Gbp2 (Guanylate-binding protein 2) in Mus musculus (entries 1 to 158 of 316)

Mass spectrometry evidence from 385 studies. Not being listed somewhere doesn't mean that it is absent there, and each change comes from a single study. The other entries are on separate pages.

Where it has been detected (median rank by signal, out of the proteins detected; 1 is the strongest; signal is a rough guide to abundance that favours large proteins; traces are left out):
lymph node T cells  no. 100 of 7000 (1 study)
spinal cord macrophages  no. 120 of 8400 (1 study)
lung tumor  no. 150 of 5500 (1 study)
hepatocellular carcinoma tumor  no. 84 of 1100 (1 study)
kidney abscess (Mus musculus with Staphylococcus aureus)  no. 120 of 2100 (1 study)
abscess interface (Mus musculus with Staphylococcus aureus)  no. 190 of 2200 (1 study)
splenic CD4+ T cells  no. 170 of 1700 (1 study)
Th17 cells  no. 340 of 4600 (2 studies, 74 to 600)
peritoneal mast cells  no. 360 of 4700 (1 study)
liver sinusoidal endothelial cells  no. 440 of 6500 (1 study)
blood myeloid cells  no. 480 of 6000 (1 study)
pericytes  no. 450 of 5000 (1 study)
bone marrow-derived dendritic cells (Mus musculus with Murine coronavirus)  no. 330 of 2600 (1 study)
liver endothelial cells  no. 440 of 4100 (1 study)
activated splenocytes  no. 500 of 5000 (1 study)
cortical astrocytes  no. 620 of 6500 (1 study)
back skin dermis  no. 370 of 1900 (1 study)
peritoneal exudate cells  no. 610 of 4700 (1 study)
CD4+ T cells  no. 740 of 6100 (9 studies, middle half 490 to 820)
γδT17 cells  no. 740 of 6100 (1 study)
cecal submucosal edema  no. 450 of 2100 (1 study)
colon (Mus musculus with Citrobacter rodentium)  no. 690 of 4700 (1 study)
forebrain  no. 880 of 7600 (1 study)
CD8+ T cells  no. 830 of 6500 (14 studies, middle half 650 to 1200)
visceral adipose tissue  no. 990 of 8700 (1 study)
subcutaneous adipose tissue  no. 1000 of 8700 (1 study)
small mesenteric artery  no. 380 of 1100 (1 study)
suprachiasmatic nucleus  no. 450 of 1500 (1 study)
middle cerebral artery  no. 380 of 1100 (1 study)
brain endothelial cells  no. 800 of 4300 (5 studies, 220 to 1000)
gastruloids  no. 930 of 5500 (1 study)
peritoneal macrophages  no. 1000 of 6800 (1 study)
ileum  no. 820 of 3800 (2 studies, 350 to 1300)
cortical thymic epithelial cells  no. 720 of 2900 (1 study)
bone marrow-derived dendritic cells  no. 740 of 2900 (2 studies, 670 to 800)
bone marrow-derived macrophages  no. 1100 of 6100 (9 studies, middle half 390 to 1900)
peripheral nerve  no. 760 of 2900 (1 study)
cytotoxic T cells  no. 1200 of 6600 (5 studies, 610 to 2700)
ear dermis  no. 650 of 2000 (1 study)
colon  no. 850 of 3300 (12 studies, middle half 650 to 990)
diaphragm  no. 1200 of 6100 (1 study)
gonadal adipose tissue  no. 1300 of 6400 (1 study)
heart left ventricle  no. 1100 of 5000 (3 studies, 580 to 1600)
subcutaneous white adipose tissue  no. 1200 of 6100 (3 studies, 1100 to 1400)
naive CD4+ T cells  no. 940 of 3500 (4 studies, 560 to 1400)
aortic arch  no. 670 of 1700 (1 study)
epididymal white adipose tissue  no. 1100 of 4800 (5 studies, 860 to 1800)
T cells  no. 1200 of 5100 (4 studies, 680 to 1500)
lung  no. 1200 of 5000 (21 studies, middle half 790 to 1500)
spleen  no. 1400 of 6600 (11 studies, middle half 940 to 2000)
naive CD8+ T cells  no. 1200 of 4700 (2 studies, 910 to 1400)
glomerular endothelial cells  no. 1100 of 4000 (1 study)
lung endothelial cells  no. 520 of 900 (1 study)
tibialis anterior muscle  no. 660 of 1400 (2 studies, 500 to 810)
spleen T cells  no. 1000 of 3300 (1 study)
T-cell blasts  no. 1200 of 4100 (1 study)
gastric epithelial cells  no. 1200 of 4400 (1 study)
induced regulatory T cells  no. 1100 of 3800 (1 study)
kidney cortex  no. 780 of 1800 (1 study)
thoracic aorta  no. 1600 of 7900 (1 study)
colon epithelial cells  no. 1600 of 6800 (3 studies, 1500 to 1600)
splenic red pulp macrophages  no. 1600 of 6400 (1 study)
sciatic nerve  no. 1600 of 6700 (4 studies, 800 to 2600)
left atrium  no. 1500 of 5300 (2 studies, 1400 to 1500)
cortex  no. 1700 of 6700 (1 study)
right atrium  no. 1500 of 5500 (2 studies, 1500 to 1600)
synovial fluid  no. 960 of 2000 (1 study)
spinal cord  no. 1500 of 4600 (2 studies, 1200 to 1800)
LM3 cells  no. 1700 of 5800 (1 study)
stomach  no. 1900 of 7700 (3 studies, 1800 to 5200)
skin fibroblasts  no. 1600 of 5400 (1 study)
nucleus pulposus  no. 1400 of 4300 (1 study)
distal colon  no. 1700 of 6000 (1 study)
cerebrospinal fluid  no. 1100 of 2500 (2 studies, 800 to 1400)
kidney (Mus musculus with Mouse kidney parvovirus)  no. 1000 of 2100 (1 study)
large intestine  no. 2000 of 7300 (1 study)
podocytes  no. 1700 of 5500 (2 studies, 1300 to 2100)
Th2 cells  no. 1900 of 7200 (2 studies, 520 to 3400)
activated T cells  no. 1100 of 2300 (1 study)
natural killer cells  no. 1600 of 4600 (2 studies, 1000 to 2100)
brown adipose tissue  no. 1600 of 4500 (10 studies, middle half 1200 to 1800)
muscle  no. 1400 of 3500 (1 study)
kidney glomerulus  no. 2200 of 8800 (1 study)
thymus  no. 2100 of 7800 (3 studies, 1700 to 2300)
adipose tissue  no. 1900 of 6500 (1 study)
lung neutrophils  no. 1500 of 4000 (2 studies, 1100 to 2000)
marginal zone B cells  no. 1700 of 4900 (1 study)
splenic marginal zone B cells  no. 1700 of 4900 (1 study)
fetal liver HSPCs  no. 1500 of 3800 (1 study)
astrocytes  no. 2100 of 6800 (2 studies, 580 to 3600)
gonadal white adipocytes  no. 2200 of 7600 (1 study)
mesangial cells  no. 1500 of 3500 (1 study)
glomeruli  no. 2500 of 9700 (1 study)
colonic mucus  no. 1000 of 1500 (1 study)
cardiomyocytes  no. 2000 of 5800 (2 studies, 1800 to 2200)
sublingual gland  no. 1600 of 3900 (1 study)
cortical projection neurons  no. 990 of 1400 (1 study)
preosteoclasts  no. 2000 of 5600 (1 study)
dorsal root ganglion macrophages  no. 1100 of 1900 (1 study)
proximal colon  no. 2100 of 5900 (1 study)
small intestine  no. 2100 of 6000 (2 studies, 1900 to 2300)
left ventricle  no. 1900 of 4800 (5 studies, 1500 to 3300)
dorsal root ganglion  no. 2400 of 7900 (3 studies, 2200 to 2600)
immortalized macrophages  no. 1900 of 4900 (1 study)
cultured microglia  no. 2400 of 7000 (1 study)
skin  no. 1400 of 2600 (2 studies, 1200 to 1700)
alveolar macrophages  no. 1800 of 4000 (1 study)
3T3-L1 adipocytes  no. 1400 of 2200 (1 study)
right ventricle  no. 2000 of 4900 (3 studies, 2000 to 2400)
submandibular gland  no. 1800 of 3900 (1 study)
cecum  no. 1900 of 4200 (1 study)
aorta  no. 1900 of 4000 (4 studies, 1100 to 2600)
intestine  no. 2400 of 6200 (2 studies, 2200 to 2600)
AML cells  no. 2300 of 5600 (1 study)
circle of Willis  no. 2000 of 4000 (1 study)
preMegE bone marrow progenitors  no. 2000 of 4200 (1 study)
ovary  no. 2600 of 6900 (2 studies, 1700 to 3600)
blood basophils  no. 2000 of 3700 (1 study)
cortical cultures  no. 2100 of 4200 (1 study)
pancreas  no. 2800 of 7400 (2 studies, 2200 to 3400)
activated CD4+ T cells  no. 2200 of 4600 (2 studies, 1500 to 2900)
prefrontal cortex  no. 2600 of 6300 (2 studies, 2300 to 2900)
fibroblasts  no. 2600 of 6400 (2 studies, 2600 to 2700)
bone marrow monocytes  no. 2100 of 4100 (1 study)
heart infarct border zone  no. 1800 of 2900 (1 study)
kidney  no. 2500 of 5700 (15 studies, middle half 1900 to 3100)
microglia  no. 2600 of 6300 (7 studies, 1200 to 3300)
liver-recruited macrophages  no. 2300 of 4600 (1 study)
B cells  no. 2600 of 6000 (3 studies, 2100 to 3100)
aortic root  no. 1700 of 2400 (1 study)
heart  no. 2300 of 4300 (20 studies, middle half 1800 to 2900)
spermatogonia  no. 2700 of 5900 (2 studies, 1400 to 3900)
neural retina  no. 2500 of 5300 (1 study)
pancreatic islets  no. 2900 of 7000 (4 studies, 840 to 4600)
bone marrow  no. 3100 of 7600 (2 studies, 3000 to 3100)
cortical cultures (Mus musculus with Human alphaherpesvirus 1)  no. 2300 of 4100 (1 study)
calvarial osteoblasts  no. 2500 of 4800 (1 study)
liver  no. 2800 of 5700 (44 studies, middle half 2300 to 3300)
hepatocytes  no. 3100 of 7100 (2 studies, 3000 to 3200)
skeletal muscle  no. 2900 of 6200 (2 studies, 2100 to 3700)
brain  no. 2800 of 5700 (8 studies, middle half 2500 to 4900)
spinal cord stem cell cultures  no. 3400 of 7700 (1 study)
spleen B cells  no. 3000 of 5900 (2 studies, 2600 to 3400)
alveolar type 2 cells  no. 2400 of 3700 (1 study)
GT1-7 cells  no. 2400 of 3700 (1 study)
activated B cells  no. 3500 of 7800 (2 studies, 2800 to 4200)
colon epithelium (Mus musculus with Citrobacter rodentium)  no. 3200 of 6300 (1 study)
embryonic stem cells  no. 2800 of 4900 (3 studies, 1700 to 3900)
soleus muscle  no. 2800 of 4200 (3 studies, 1800 to 3200)
RAW264.7 cells  no. 3100 of 4900 (1 study)
retina  no. 3800 of 7300 (1 study)
NIH-3T3 cells  no. 3300 of 5500 (2 studies, 2300 to 4300)
preCFU-E bone marrow progenitors  no. 3000 of 4400 (1 study)
cortical neurons (Mus musculus with West Nile virus)  no. 3100 of 4800 (1 study)
cortical GFP-negative cells  no. 3200 of 4700 (1 study)
mammary xenograft tumor (Homo sapiens with Mus musculus)  no. 4200 of 8100 (1 study)
paw skin  no. 3900 of 6900 (2 studies, 3500 to 4300)
B16-F10 cells  no. 4100 of 7400 (1 study)